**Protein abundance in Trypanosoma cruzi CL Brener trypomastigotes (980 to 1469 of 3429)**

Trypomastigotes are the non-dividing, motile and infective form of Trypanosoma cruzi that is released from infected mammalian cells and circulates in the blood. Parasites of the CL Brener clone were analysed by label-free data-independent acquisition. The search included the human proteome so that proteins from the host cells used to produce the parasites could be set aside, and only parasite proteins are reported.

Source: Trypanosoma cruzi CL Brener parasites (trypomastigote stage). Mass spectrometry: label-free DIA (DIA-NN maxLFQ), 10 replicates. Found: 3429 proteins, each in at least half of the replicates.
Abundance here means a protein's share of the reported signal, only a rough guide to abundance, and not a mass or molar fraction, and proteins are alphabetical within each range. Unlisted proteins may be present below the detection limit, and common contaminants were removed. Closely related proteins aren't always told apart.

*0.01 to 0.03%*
ELO3 (Fatty acid elongase 3); KYNU (Kynureninase); Tc00.1047053408799.19 (Isopentenyl-diphosphate delta-isomerase, putative); Tc00.1047053425969.5 (Autophagy-related protein 27); Tc00.1047053443397.9 (NADH-cytochrome b5 reductase, putative); Tc00.1047053457101.20 (Dynein heavy chain, cytosolic, putative); Tc00.1047053479379.9 (Dynein heavy chain, putative); Tc00.1047053503395.30 (Uncharacterized protein); Tc00.1047053503395.50 (40S ribosomal protein S12); Tc00.1047053503449.30 (Clathrin coat assembly protein, putative); Tc00.1047053503509.10 (Uncharacterized protein); Tc00.1047053503521.50 (UTP--glucose-1-phosphate uridylyltransferase); Tc00.1047053503603.10 (Mitochondrial RNA binding complex 1 subunit); Tc00.1047053503637.10 (Uncharacterized protein); Tc00.1047053503643.3 (60S ribosomal protein L4, putative); Tc00.1047053503663.20 (BRO1 domain-containing protein); Tc00.1047053503801.20 (40S ribosomal protein S26); Tc00.1047053503847.80 (PSP1 C-terminal domain-containing protein); Tc00.1047053503899.40 (ISWI complex protein).
Tc00.1047053503903.60 (Uncharacterized protein); Tc00.1047053503943.14 (Flagellar attachment zone protein 1 conserved domain-containing protein); Tc00.1047053503971.10 (Fe2OG dioxygenase domain-containing protein); Tc00.1047053503987.10 (COP-coated vesicle membrane protein p24, putative); Tc00.1047053503991.20 (Aminopeptidase P1, putative); Tc00.1047053503999.30 (Uncharacterized protein); Tc00.1047053504013.90 (Signal recognition particle subunit SRP68); Tc00.1047053504033.120 (Uncharacterized protein); Tc00.1047053504043.10 (CCR4-NOT transcription complex subunit 3); Tc00.1047053504057.145 (Cytochrome b5 heme-binding domain-containing protein); Tc00.1047053504057.90 (Retrotransposon hot spot (RHS) protein); Tc00.1047053504069.50 (Peroxisomal membrane protein PEX14); Tc00.1047053504071.60 (Uncharacterized protein); Tc00.1047053504103.20 (RNA-editing substrate-binding complex 6 protein domain-containing protein); Tc00.1047053504105.70 (Dynein heavy chain coiled coil stalk domain-containing protein); Tc00.1047053504109.160 (Electron transfer flavoprotein subunit beta); Tc00.1047053504109.90 (Ubiquitin carboxyl-terminal hydrolase); Tc00.1047053504125.50 (Mitochondrial carrier protein, putative); Tc00.1047053504125.60 (Kinesin-like protein).
Tc00.1047053504149.110 (GTP-binding protein, putative); Tc00.1047053504149.160 (Phosphoinositide phospholipase C); Tc00.1047053504153.120 (Frag1/DRAM/Sfk1 family); Tc00.1047053504153.140 (Aminopeptidase, putative); Tc00.1047053504153.200 (Radial spoke head protein 9 homolog); Tc00.1047053504153.240 (EF-hand domain-containing protein); Tc00.1047053504153.330 (Nucleoporin); Tc00.1047053504167.40 (Ubiquitin fusion degradation protein, putative); Tc00.1047053504177.20 (Fatty acyl CoA synthetase 2, putative); Tc00.1047053504209.10 (Uncharacterized protein); Tc00.1047053504213.120 (Proteasome subunit alpha type); Tc00.1047053504423.10 (Flagellar attachment zone protein 1 conserved domain-containing protein); Tc00.1047053504425.90 (Aldose 1-epimerase); Tc00.1047053504427.260 (Kinesin-like protein); Tc00.1047053504427.60 (SNARE associated Golgi protein); Tc00.1047053504431.100 (Guanine deaminase); Tc00.1047053504443.10 (Ubiquitin carboxyl-terminal hydrolase); Tc00.1047053504769.70 (HECT domain-containing protein); Tc00.1047053504835.20 (3-methylcrotonyl-CoA carboxylase, putative).
Tc00.1047053505171.60 (Metal-dependent protein hydrolase); Tc00.1047053505183.80 (Signal recognition particle 54 kDa protein); Tc00.1047053505965.50 (Phosphonopyruvate decarboxylase, putative); Tc00.1047053505977.26 (60S acidic ribosomal protein P2, putative); Tc00.1047053505989.110 (Amidinotransferase); Tc00.1047053506047.20 (Retrotransposon hot spot (RHS) protein, putative); Tc00.1047053506113.60 (Retrotransposon hot spot (RHS) protein, putative); Tc00.1047053506123.40 (RNA helicase); Tc00.1047053506127.20 (C3H1-type domain-containing protein); Tc00.1047053506127.50 (MEX67-like NTF2-like domain-containing protein); Tc00.1047053506135.70 (Uncharacterized protein); Tc00.1047053506147.150 (PIH1 domain-containing protein 1); Tc00.1047053506155.20 (VHS domain-containing protein); Tc00.1047053506155.30 (Kinesin-like protein, putative); Tc00.1047053506163.30 (Uncharacterized protein); Tc00.1047053506175.20 (Transmembrane 9 superfamily member); Tc00.1047053506195.170 (CS domain-containing protein); Tc00.1047053506195.80 (Adenylate kinase, putative); Tc00.1047053506211.170 (HTH cro/C1-type domain-containing protein).
Tc00.1047053506211.200 (Aminopeptidase, putative); Tc00.1047053506211.30 (Intraflagellar transport protein 80); Tc00.1047053506211.40 (Intraflagellar transport protein component, putative); Tc00.1047053506221.50 (Coatomer subunit epsilon); Tc00.1047053506223.80 (ATP-dependent zinc metallopeptidase, putative); Tc00.1047053506229.10 (Mitogen-activated protein kinase, putative); Tc00.1047053506251.30 (Rab-GAP TBC domain-containing protein); Tc00.1047053506295.160 (3-methyl-2-oxobutanoate dehydrogenase (2-methylpropanoyl-transferring)); Tc00.1047053506297.300 (Eukaryotic release factor 3, putative); Tc00.1047053506297.350 (S-phase kinase-associated protein, putative); Tc00.1047053506321.300 (EF-hand domain-containing family member C2); Tc00.1047053506337.130 (Uncharacterized protein); Tc00.1047053506351.20 (Uncharacterized protein); Tc00.1047053506351.70 (Uncharacterized protein); Tc00.1047053506357.130 (TOG domain-containing protein); Tc00.1047053506401.380 (Leishmanolysin-like peptidase); Tc00.1047053506401.90 (Centrin, putative); Tc00.1047053506407.80 (IFT81 calponin homology domain-containing protein); Tc00.1047053506413.89 (Trans-sialidase, putative).
Tc00.1047053506471.30 (Trans-sialidase, putative); Tc00.1047053506477.20 (Vesicle-fusing ATPase); Tc00.1047053506485.100 (Uncharacterized protein); Tc00.1047053506489.30 (GOLD domain-containing protein); Tc00.1047053506513.110 (Peptidase T, putative); Tc00.1047053506513.60 (ADP-ribosylation factor, putative); Tc00.1047053506531.50 (Metacaspase, putative); Tc00.1047053506559.380 (Centrin, putative); Tc00.1047053506559.420 (Alpha-1,3/1,6-mannosyltransferase ALG2); Tc00.1047053506563.200 (Calpain cysteine peptidase, putative); Tc00.1047053506575.20 (Uncharacterized protein); Tc00.1047053506579.30 (Inositol-1-monophosphatase); Tc00.1047053506581.14 (peptidylprolyl isomerase); Tc00.1047053506587.40 (Probable eukaryotic initiation factor 4A); Tc00.1047053506591.20 (U-box domain protein, putative); Tc00.1047053506619.10 (fructose-bisphosphatase); Tc00.1047053506629.130 (Uncharacterized protein); Tc00.1047053506635.80 (hydroxymethylglutaryl-CoA lyase); Tc00.1047053506727.50 (Uncharacterized protein).
Tc00.1047053506737.140 (Syntaxin binding protein 1, putative); Tc00.1047053506779.50 (Proteasome beta 3 subunit, putative); Tc00.1047053506789.140 (Phosphatidylinositol 4-phosphate 5-kinase); Tc00.1047053506789.340 (Uncharacterized protein); Tc00.1047053506825.170 (Lanosterol synthase, putative); Tc00.1047053506829.100 (Fatty acyl CoA syntetase 1, putative); Tc00.1047053506829.90 (Uncharacterized protein); Tc00.1047053506853.50 (2-oxoisovalerate dehydrogenase subunit alpha); Tc00.1047053506855.310 (Uncharacterized protein); Tc00.1047053506863.10 (Alanine--tRNA ligase); Tc00.1047053506885.413 (Glyceraldehyde-3-phosphate dehydrogenase, putative); Tc00.1047053506887.90 (J domain-containing protein); Tc00.1047053506893.100 (Thymidylate kinase-like domain-containing protein); Tc00.1047053506921.20 (Uncharacterized protein); Tc00.1047053506925.190 (Prefoldin subunit 4); Tc00.1047053506925.70 (Epsin, putative); Tc00.1047053506927.20 (Uncharacterized protein); Tc00.1047053506931.70 (EF-hand domain-containing protein); Tc00.1047053506941.150 (sphinganine-1-phosphate aldolase).
Tc00.1047053506943.80 (DUF2817 domain-containing protein); Tc00.1047053506945.190 (sterol 22-desaturase); Tc00.1047053506945.20 (Phosphoglycerate kinase); Tc00.1047053506945.240 (ATP synthase, epsilon chain, putative); Tc00.1047053506945.30 (CAS/CSE/importin domain protein, putative); Tc00.1047053506945.330 (Tetratricopeptide repeat domain 39B); Tc00.1047053506959.40 (Enoyl-CoA hydratase/isomerase family protein, putative); Tc00.1047053506989.20 (C2H2-type domain-containing protein); Tc00.1047053506989.220 (Band 7 domain-containing protein); Tc00.1047053506989.309 (Uncharacterized protein); Tc00.1047053506999.150 (Vesicle-associated membrane protein, putative); Tc00.1047053507001.110 (Galactokinase-like protein, putative); Tc00.1047053507001.80 (Short/branched chain specific acyl-CoA dehydrogenase, mitochondrial); Tc00.1047053507017.20 (Leucine-rich repeat protein, putative); Tc00.1047053507017.40 (2-hydroxy-3-oxopropionate reductase, putative); Tc00.1047053507019.20 (Nitrate reductase, putative); Tc00.1047053507019.40 (histidine--tRNA ligase); Tc00.1047053507031.100 (Uncharacterized protein); Tc00.1047053507053.170 (AB hydrolase-1 domain-containing protein).
Tc00.1047053507063.150 (Uncharacterized protein); Tc00.1047053507077.50 (Double-stranded DNA-binding domain containing protein); Tc00.1047053507089.170 (AB hydrolase-1 domain-containing protein); Tc00.1047053507105.50 (Uncharacterized protein); Tc00.1047053507165.50 (cysteine synthase); Tc00.1047053507211.10 (Choline/carnitine O-acyltransferase, putative); Tc00.1047053507251.10 (Uncharacterized protein); Tc00.1047053507275.24 (Ubiquitin-fold modifier 1); Tc00.1047053507297.20 (cysteine--tRNA ligase); Tc00.1047053507389.70 (Peptidase, putative); Tc00.1047053507511.40 (G5-interacting protein); Tc00.1047053507547.30 (Mitochondrial processing peptidase alpha subunit, putative); Tc00.1047053507585.20 (Band 7 domain-containing protein); Tc00.1047053507601.10 (Serine/threonine-protein phosphatase); Tc00.1047053507603.200 (Proteasome regulatory ATPase subunit 3, putative); Tc00.1047053507641.160 (Major vault protein); Tc00.1047053507649.10 (Radial spoke protein RSP9); Tc00.1047053507657.20 (Glutamamyl carboxypeptidase, putative); Tc00.1047053507669.10 (fumarate hydratase).
Tc00.1047053507669.170 (Guanine nucleotide-binding protein beta subunit-like protein, putative); Tc00.1047053507669.190 (Enkurin domain-containing protein); Tc00.1047053507677.50 (Uncharacterized protein); Tc00.1047053507681.210 (Uncharacterized protein); Tc00.1047053507709.120 (Uncharacterized protein); Tc00.1047053507765.110 (EF-hand domain-containing protein); Tc00.1047053507793.20 (cysteine synthase); Tc00.1047053507793.40 (EF-hand domain-containing protein); Tc00.1047053507817.80 (5'-3' exonuclease XNRA, putative); Tc00.1047053507873.20 (Cell differentiation protein, putative); Tc00.1047053507927.20 (Mitochondrial oligo_U binding protein TBRGG1, putative); Tc00.1047053507933.10 (Plectin); Tc00.1047053507951.270 (Letm1 RBD domain-containing protein); Tc00.1047053507951.299 (5-histidylcysteine sulfoxide synthase); Tc00.1047053507963.10 (Uncharacterized protein); Tc00.1047053507975.80 (Eukaryotic translation initiation factor 3 subunit a); Tc00.1047053507993.190 (protein-serine/threonine phosphatase); Tc00.1047053507993.330 (Diphosphomevalonate decarboxylase); Tc00.1047053508065.40 (BAP29/BAP31 transmembrane domain-containing protein).
Tc00.1047053508083.10 (Present in the outer mitochondrial membrane proteome 10); Tc00.1047053508153.990 (Uncharacterized protein); Tc00.1047053508173.180 (NTF2-related export protein); Tc00.1047053508175.100 (Uncharacterized protein); Tc00.1047053508183.20 (Template-activating factor I); Tc00.1047053508185.10 (Probable enoyl-CoA hydratase, mitochondrial); Tc00.1047053508207.240 (C-1-tetrahydrofolate synthase, cytoplasmic, putative); Tc00.1047053508277.110 (Phosphodiesterase); Tc00.1047053508297.50 (Short chain dehydrogenase, putative); Tc00.1047053508299.70 (Peroxisome targeting signal 1 receptor, putative); Tc00.1047053508303.65 (Thioredoxin-like protein, putative); Tc00.1047053508355.150 (26S proteasome regulatory subunit RPN3); Tc00.1047053508357.100 (Serine-threonine kinase receptor-associated protein); Tc00.1047053508369.50 (Acetyl-CoA carboxylase, putative); Tc00.1047053508387.140 (Uncharacterized protein); Tc00.1047053508387.20 (Purine nucleoside phosphorylase); Tc00.1047053508409.210 (Hsc70-interacting protein, putative); Tc00.1047053508445.40 (Survival motor neuron Tudor domain-containing protein); Tc00.1047053508461.210 (EF-hand domain-containing protein).
Tc00.1047053508461.290 (4E-interacting protein); Tc00.1047053508465.90 (Galactokinase, putative); Tc00.1047053508475.10 (Small ribosomal subunit protein uS10); Tc00.1047053508479.150 (Serine/threonine protein kinase, putative); Tc00.1047053508479.270 (Uncharacterized protein); Tc00.1047053508547.50 (MaoC-like dehydratase, putative); Tc00.1047053508569.80 (Phosphoacetylglucosamine mutase); Tc00.1047053508601.20 (Threonylcarbamoyl-AMP synthase); Tc00.1047053508637.150 (Ribonuclease L inhibitor, putative); Tc00.1047053508645.30 (Dynein axonemal light chain 1); Tc00.1047053508649.20 (CCR4-NOT transcription complex subunit 11); Tc00.1047053508661.10 (Eukaryotic translation initiation factor 4E type 5); Tc00.1047053508667.49 (Small nuclear ribonucleoprotein Sm D2); Tc00.1047053508677.80 (NADP-dependent alcohol hydrogenase, putative); Tc00.1047053508693.180 (Ankyrin, putative); Tc00.1047053508741.140 (Probable imidazolonepropionase); Tc00.1047053508741.340 (UDP-GlcNAc:polypeptide N-acetylglucosaminyltransferase); Tc00.1047053508785.10 (Metaxin glutathione S-transferase domain-containing protein); Tc00.1047053508799.190 (RNA-binding protein).
Tc00.1047053508813.80 (EF-hand domain-containing protein); Tc00.1047053508815.110 (Serine/threonine-protein phosphatase); Tc00.1047053508815.140 (Protein transport protein sec13, putative); Tc00.1047053508839.70 (LSM domain-containing protein); Tc00.1047053508865.10 (Glutathione synthetase); Tc00.1047053508879.10 (Uncharacterized protein); Tc00.1047053508879.60 (Nicalin); Tc00.1047053508881.120 (Prefoldin subunit 3); Tc00.1047053508897.20 (Signal recognition particle subunit SRP72); Tc00.1047053508919.20 (ER membrane protein complex subunit 2); Tc00.1047053508993.10 (CTP synthase); Tc00.1047053508999.220 (Calpain cysteine peptidase, putative); Tc00.1047053509003.40 (Calpain-like cysteine peptidase, putative); Tc00.1047053509005.60 (Uncharacterized protein); Tc00.1047053509023.110 (Heat shock protein HslVU, ATPase subunit HslU, putative); Tc00.1047053509029.60 (Flagellum attachment zone protein 3); Tc00.1047053509051.30 (UDP-glucuronic acid decarboxylase 1); Tc00.1047053509059.30 (Calcium-binding protein, putative); Tc00.1047053509063.30 (Chaperonin HSP60, mitochondrial).
Tc00.1047053509065.9 (Aldehyde dehydrogenase, putative); Tc00.1047053509069.30 (Tubulin-specific chaperone A); Tc00.1047053509151.130 (Deoxyuridine triphosphatase, putative); Tc00.1047053509153.120 (Medium-chain specific acyl-CoA dehydrogenase, mitochondrial); Tc00.1047053509161.30 (OSM3-like kinesin, putative); Tc00.1047053509167.160 (Uncharacterized protein); Tc00.1047053509197.39 (Cation transporter, putative); Tc00.1047053509219.20 (Retrotransposon hot spot (RHS) protein, putative); Tc00.1047053509267.110 (CS domain-containing protein); Tc00.1047053509295.80 (Retrotransposon hot spot (RHS) protein, putative); Tc00.1047053509317.60 (RNA-binding protein, putative); Tc00.1047053509351.10 (L-glutamate gamma-semialdehyde dehydrogenase); Tc00.1047053509401.30 (Cysteine peptidase, putative); Tc00.1047053509429.80 (Uncharacterized protein); Tc00.1047053509471.10 (Leucine zipper transcription factor-like protein 1); Tc00.1047053509495.30 (Trans-sialidase, putative); Tc00.1047053509563.30 (Dynein assembly factor with WD repeat domains 1); Tc00.1047053509569.44 (Archaic translocase of outer membrane 12 kDa subunit); Tc00.1047053509575.20 (Uncharacterized protein).
Tc00.1047053509583.19 (Dynein heavy chain, putative); Tc00.1047053509599.130 (non-specific serine/threonine protein kinase); Tc00.1047053509601.70 (V-type proton ATPase subunit a); Tc00.1047053509669.160 (Nodulin-like domain-containing protein); Tc00.1047053509671.110 (Uncharacterized protein); Tc00.1047053509693.80 (Hypoxanthine-guanine phosphoribosyltransferase, putative); Tc00.1047053509715.40 (rRNA 2'-O-methyltransferase fibrillarin); Tc00.1047053509733.130 (Cilia- and flagella-associated protein 36); Tc00.1047053509757.30 (Stress-inducible protein STI1-like, putative); Tc00.1047053509769.80 (Thioredoxin domain-containing protein); Tc00.1047053509777.30 (Trans-sialidase, putative); Tc00.1047053509805.190 (Mitochondrial carrier protein); Tc00.1047053509809.39 (P-type H+-ATPase, putative); Tc00.1047053509831.50 (Intraflagellar transport protein IFT88, putative); Tc00.1047053509859.10 (BAR domain-containing protein); Tc00.1047053509877.40 (Ankyrin/TPR repeat protein); Tc00.1047053509885.10 (V-type proton ATPase subunit); Tc00.1047053509885.30 (SPFH domain / Band 7 family protein, putative); Tc00.1047053509885.40 (Succinate dehydrogenase subunit).
Tc00.1047053509965.250 (Ubiquitin fusion degradation protein 2, putative); Tc00.1047053509965.330 (DUF4139 domain-containing protein); Tc00.1047053509967.60 (Uncharacterized protein); Tc00.1047053509979.60 (Sec1 family transport protein, putative); Tc00.1047053509997.20 (Tryparedoxin, putative); Tc00.1047053509999.70 (Uncharacterized protein); Tc00.1047053510003.20 (Uncharacterized protein); Tc00.1047053510007.70 (ATP-dependent zinc metallopeptidase, putative); Tc00.1047053510055.60 (Methyltransferase); Tc00.1047053510087.80 (Uncharacterized protein); Tc00.1047053510101.330 (AB hydrolase-1 domain-containing protein); Tc00.1047053510121.160 (DNA topoisomerase); Tc00.1047053510125.10 (Pumilio/PUF RNA binding protein 6, putative); Tc00.1047053510181.9 (Myo-inositol-1-phosphate synthase, putative); Tc00.1047053510187.100 (Glucokinase 1, putative); Tc00.1047053510187.210 (Choline transporter-like protein); Tc00.1047053510187.404 (dolichyl-P-Man:Man5GlcNAc2-PP-dolichol alpha-1,3-mannosyltransferase); Tc00.1047053510243.50 (Adenylate kinase, putative); Tc00.1047053510285.100 (MIF4G domain-containing protein).
Tc00.1047053510285.80 (Uncharacterized protein); Tc00.1047053510287.10 (Dynein light chain); Tc00.1047053510289.20 (ER membrane protein complex subunit 3); Tc00.1047053510303.200 (glutamine--fructose-6-phosphate transaminase (isomerizing)); Tc00.1047053510317.7 (SAM domain-containing protein); Tc00.1047053510329.130 (UDP-glucose:glycoprotein glucosyltransferase); Tc00.1047053510337.40 (Spermidine synthase, putative); Tc00.1047053510339.74 (Mitochondrial carrier protein, putative); Tc00.1047053510351.90 (Dihydrolipoamide acetyltransferase component of pyruvate dehydrogenase complex); Tc00.1047053510357.140 (Transmembrane protein); Tc00.1047053510357.40 (Rhodanese domain-containing protein); Tc00.1047053510395.20 (Uncharacterized protein); Tc00.1047053510407.90 (Serine hydroxymethyltransferase); Tc00.1047053510431.110 (PH domain-containing protein); Tc00.1047053510431.40 (CAAX prenyl protease); Tc00.1047053510519.149 (TRAF3-interacting protein 1); Tc00.1047053510519.80 (UBL3-like ubiquitin domain-containing protein); Tc00.1047053510525.40 (Uncharacterized protein); Tc00.1047053510577.50 (Rhomboid-like protein, putative).
Tc00.1047053510603.160 (Aminoglycoside phosphotransferase domain-containing protein); Tc00.1047053510603.80 (Protein tyrosine phosphatase PRL-1); Tc00.1047053510659.240 (lactoylglutathione lyase); Tc00.1047053510661.110 (Present in the outer mitochondrial membrane proteome 7); Tc00.1047053510677.9 (Dispersed gene family protein 1 (DGF-1), putative); Tc00.1047053510679.40 (Uncharacterized protein); Tc00.1047053510689.30 (Proteasome subunit beta); Tc00.1047053510719.250 (Cell division control protein 73 C-terminal domain-containing protein); Tc00.1047053510741.229 (Ubiquitin-activating enzyme E1, putative); Tc00.1047053510743.10 (Ubiquitin-activating enzyme E1, putative); Tc00.1047053510749.30 (Phosphoinositide-binding protein, putative); Tc00.1047053510755.70 (Pru domain-containing protein); Tc00.1047053510761.73 (Dynein light chain roadblock); Tc00.1047053510823.70 (60S acidic ribosomal protein, putative); Tc00.1047053510877.20 (Flagellar attachment zone protein 1 conserved domain-containing protein); Tc00.1047053510911.20 (Uncharacterized protein); Tc00.1047053510947.30 (Uncharacterized protein); Tc00.1047053510989.60 (Uncharacterized protein); Tc00.1047053511015.20 (Ribosomal protein S29, putative).
Tc00.1047053511021.10 (Serine/threonine-protein phosphatase); Tc00.1047053511025.100 (Chaperone DnaJ protein, putative); Tc00.1047053511045.50 (Nucleoside diphosphate kinase); Tc00.1047053511229.100 (Uncharacterized protein); Tc00.1047053511229.80 (Eukaryotic translation initiation factor 3 subunit I); Tc00.1047053511245.210 (Uncharacterized protein); Tc00.1047053511249.44 (Vacuolar transporter chaperone, putative); Tc00.1047053511249.60 (Protein kinase, putative); Tc00.1047053511253.31 (Kinesin-like protein, putative); Tc00.1047053511277.110 (Citrate synthase); Tc00.1047053511277.320 (BTB domain-containing protein); Tc00.1047053511285.40 (Uncharacterized protein); Tc00.1047053511285.90 (Proteasome regulatory non-ATPase subunit 8, putative); Tc00.1047053511287.140 (J domain-containing protein); Tc00.1047053511289.70 (ADP/ATP translocase); Tc00.1047053511303.34 (Macro domain-containing protein); Tc00.1047053511309.30 (Hydrolase, alpha/beta fold family, putative); Tc00.1047053511353.4 (Choline/carnitine O-acyltransferase, putative); Tc00.1047053511367.129 (Thioesterase domain-containing protein).
Tc00.1047053511367.170 (Vacuolar protein sorting-associated protein 35); Tc00.1047053511367.290 (CFA20 domain-containing protein); Tc00.1047053511395.30 (Serine/threonine-protein phosphatase 2A activator); Tc00.1047053511409.50 (Cilia- and flagella-associated protein 45); Tc00.1047053511421.100 (Enkurin domain-containing protein); Tc00.1047053511445.20 (Radial spoke protein 3, putative); Tc00.1047053511467.30 (Mitochondrial import inner membrane translocase subunit TIM50); Tc00.1047053511469.30 (Coatomer subunit zeta); Tc00.1047053511469.40 (Ubiquinol-cytochrome c reductase complex 14 kDa protein); Tc00.1047053511491.70 (Transmembrane 9 superfamily member); Tc00.1047053511511.170 (ADP-ribosylation factor-like protein, putative); Tc00.1047053511523.100 (Aldehyde dehydrogenase, putative); Tc00.1047053511557.70 (AAA+ ATPase domain-containing protein); Tc00.1047053511587.90 (Trans-sialidase, putative); Tc00.1047053511589.10 (ATP synthase, putative); Tc00.1047053511589.160 (Replication factor C, subunit 4, putative); Tc00.1047053511621.120 (Ras-related protein Rab-14); Tc00.1047053511643.20 (Dihydroorotate dehydrogenase (fumarate)); Tc00.1047053511661.50 (Small ubiquitin protein, putative).
Tc00.1047053511691.20 (cystathionine beta-synthase); Tc00.1047053511715.100 (Pumilio/PUF RNA binding protein 7, putative); Tc00.1047053511725.10 (Proteasome regulatory non-ATPase subunit, putative); Tc00.1047053511725.180 (Dynein, putative); Tc00.1047053511725.280 (SB domain-containing protein); Tc00.1047053511727.40 (Ubiquitin-conjugating enzyme protein, putative); Tc00.1047053511729.50 (Uncharacterized protein); Tc00.1047053511741.50 (formate--tetrahydrofolate ligase); Tc00.1047053511801.10 (Uncharacterized protein); Tc00.1047053511809.120 (N-acetyltransferase domain-containing protein); Tc00.1047053511855.20 (Ubiquitin-like protein, putative); Tc00.1047053511865.90 (Dynein heavy chain, putative); Tc00.1047053511867.209 (Dynein heavy chain, putative); Tc00.1047053511871.110 (RRM domain-containing protein); Tc00.1047053511871.30 (Fe2OG dioxygenase domain-containing protein); Tc00.1047053511871.90 (Flagellar attachment zone protein 1 conserved domain-containing protein); Tc00.1047053511903.190 (STOP axonemal protein); Tc00.1047053511903.290 (Guanine nucleotide-binding protein subunit beta-like protein).

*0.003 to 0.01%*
Tc00.1047053503521.30 (Dynein light chain roadblock); Tc00.1047053503539.20 (Intraflagellar transport protein A1); Tc00.1047053503597.10 (Homoserine kinase, putative); Tc00.1047053503605.20 (Retrotransposon hot spot (RHS) protein, putative); Tc00.1047053503637.30 (Dipeptidyl-peptidase 8-like serine peptidase, putative); Tc00.1047053503989.10 (Zinc finger protein 2, putative); Tc00.1047053504017.20 (MORN repeat-containing protein); Tc00.1047053504057.110 (Ribosomal RNA processing protein 6, putative); Tc00.1047053504069.56 (60S ribosomal protein L37a, putative); Tc00.1047053504137.100 (GOLD domain-containing protein); Tc00.1047053504157.110 (Dynein axonemal intermediate chain 4); Tc00.1047053504181.40 (Cell division control protein 2 homolog 1); Tc00.1047053504239.260 (Trans-sialidase, putative); Tc00.1047053504427.200 (Ribonuclease, putative); Tc00.1047053504867.20 (ABC transporter, putative); Tc00.1047053506147.110 (Flagellar attachment zone protein 1 conserved domain-containing protein); Tc00.1047053506199.5 (DNA-directed RNA polymerase subunit, putative); Tc00.1047053506203.30 (Helicase-like protein, putative); Tc00.1047053506227.230 (N-acetyltransferase complex ARD1 subunit, putative); Tc00.1047053506247.70 (Nuclear pore complex protein (NUP155), putative); Tc00.1047053506257.5 (Aminopeptidase, putative).
Tc00.1047053506399.70 (Thioredoxin-like fold domain-containing protein); Tc00.1047053506559.270 (Sarcalumenin); Tc00.1047053506583.60 (Elongation factor G, mitochondrial); Tc00.1047053506739.170 (Cytochrome b5 heme-binding domain-containing protein); Tc00.1047053506791.50 (DUF4139 domain-containing protein); Tc00.1047053506859.90 (Prefoldin, putative); Tc00.1047053507011.60 (Structural maintenance of chromosomes protein); Tc00.1047053507093.320 (J domain-containing protein); Tc00.1047053507209.10 (Sm protein B); Tc00.1047053507629.30 (Uncharacterized protein); Tc00.1047053507739.110 (Myosin IB heavy chain, putative); Tc00.1047053508085.10 (GMP synthase, putative); Tc00.1047053508177.90 (Saccharopine dehydrogenase NADP binding domain-containing protein); Tc00.1047053508207.180 (Eukaryotic translation initiation factor 4E type 6); Tc00.1047053508257.260 (AP-1 complex subunit gamma); Tc00.1047053508277.320 (EF-hand domain-containing protein); Tc00.1047053508303.4 (Ubiquitin-conjugating enzyme E2, putative); Tc00.1047053508317.80 (alpha-1,2-Mannosidase); Tc00.1047053508405.90 (Soluble N-ethylmaleimide sensitive factor (NSF) attachment protein, putative); Tc00.1047053508461.400 (Nucleoside diphosphate kinase, putative); Tc00.1047053508465.110 (Short/branched chain specific acyl-CoA dehydrogenase, mitochondrial).
Tc00.1047053508543.140 (Electron transfer flavoprotein-ubiquinone oxidoreductase); Tc00.1047053508567.70 (Peptidyl-prolyl cis-trans isomerase); Tc00.1047053508647.210 (Dynein arm light chain, putative); Tc00.1047053508699.40 (Eukaryotic translation initiation factor 3 subunit E); Tc00.1047053508713.20 (Uncharacterized protein); Tc00.1047053508827.110 (Leucine-rich repeat protein (LRRP), putative); Tc00.1047053508839.80 (Amidase domain-containing protein); Tc00.1047053508865.30 (Immunodominant antigen, putative); Tc00.1047053508909.210 (Uncharacterized protein); Tc00.1047053508929.20 (Hexosyltransferase); Tc00.1047053508989.70 (Uncharacterized protein); Tc00.1047053509011.90 (Lipase, putative); Tc00.1047053509073.50 (SNAP protein); Tc00.1047053509157.80 (Heat shock protein-like protein, putative); Tc00.1047053509207.40 (Tripartite attachment complex protein 102); Tc00.1047053509229.90 (C3H1-type domain-containing protein); Tc00.1047053509455.114 (Uncharacterized protein); Tc00.1047053509611.160 (Proteasome regulatory non-ATPase subunit, putative); Tc00.1047053509611.20 (Peptidyl-prolyl cis-trans isomerase); Tc00.1047053509679.9 (leucine--tRNA ligase); Tc00.1047053509747.110 (Bromo domain-containing protein).
Tc00.1047053509895.10 (Mitochondrial RNA binding complex 1 subunit); Tc00.1047053510129.30 (Surface glycoprotein, putative); Tc00.1047053510149.80 (ABC transporter, putative); Tc00.1047053510187.250 (Dynein light chain); Tc00.1047053510301.80 (N-acetyltransferase subunit Nat1, putative); Tc00.1047053510329.90 (C-8 sterol isomerase, putative); Tc00.1047053510353.30 (Paraflagellar rod component Par4, putative); Tc00.1047053510357.130 (Uncharacterized protein); Tc00.1047053510409.50 (Regulatory subunit of protein kinase a-like protein); Tc00.1047053510431.160 (Nucleolar GTP-binding protein 1); Tc00.1047053510533.130 (Uncharacterized protein); Tc00.1047053510575.200 (Chaperone DnaJ protein, putative); Tc00.1047053510687.149 (Coatomer alpha subunit, putative); Tc00.1047053510719.90 (EFHB C-terminal EF-hand domain-containing protein); Tc00.1047053510741.10 (Cystathione gamma lyase, putative); Tc00.1047053510797.20 (Selenoprotein F/M domain-containing protein); Tc00.1047053510889.80 (Serine/threonine-protein phosphatase); Tc00.1047053510963.50 (Fructose-6-phosphate2-kinase/fructose-2, 6-bisphosphatase, putative); Tc00.1047053511111.10 (Eukaryotic translation initiation factor 5B); Tc00.1047053511277.170 (ATP-dependent zinc metallopeptidase, putative); Tc00.1047053511277.600 (Amine oxidase domain-containing protein).
Tc00.1047053511285.30 (Uncharacterized protein); Tc00.1047053511301.100 (Uncharacterized protein); Tc00.1047053511391.140 (AP-2 complex subunit alpha); Tc00.1047053511421.10 (Uncharacterized protein); Tc00.1047053511459.50 (Uncharacterized protein); Tc00.1047053511761.10 (UTP-monosaccharide-1-phosphate uridylyltransferase); Tc00.1047053511815.40 (RESC1/2 CYTH-like domain-containing protein); Tc00.1047053511817.270 (Uncharacterized protein).